DKFZp566H1924, Neuroplastin, Homo sapiens

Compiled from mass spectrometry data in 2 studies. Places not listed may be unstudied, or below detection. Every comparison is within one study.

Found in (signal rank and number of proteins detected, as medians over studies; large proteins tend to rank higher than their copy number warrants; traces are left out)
retina [rank 1000 of 2100 (1 study)]

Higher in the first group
human Ff-I01 iPSCs differentiated into hepatocyte-like cells in 2D culture | day 4 of differentiation vs day 0 iPSCs | 1.9× (n=2)
human Ff-I01 iPSCs differentiated into hepatocyte-like cells in 2D culture | day 7 of differentiation vs day 0 iPSCs | 2× (n=3)
human Ff-I01 iPSCs differentiated into hepatocyte-like cells in 2D culture | day 9 of differentiation vs day 0 iPSCs | 2.4× (n=3)
human Ff-I01 iPSCs differentiated into hepatocyte-like cells in 2D culture | day 11 of differentiation vs day 0 iPSCs | 2.9× (n=3); this study has 3 more such comparisons